Title: Transmembrane protein 106B (TMEM106B), Chlorocebus sabaeus [A0A0D9RLH6]

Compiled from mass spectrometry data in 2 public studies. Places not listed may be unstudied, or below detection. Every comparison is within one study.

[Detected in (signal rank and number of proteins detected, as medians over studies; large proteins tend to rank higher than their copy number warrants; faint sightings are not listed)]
- COS-7 cells	#3000 of 7900 (1 study)
- Vero E6 cells (Chlorocebus sabaeus with Severe acute respiratory syndrome coronavirus 2)	#4200 of 6100 (1 study)
- Vero E6 cells	#4300 of 6100 (1 study)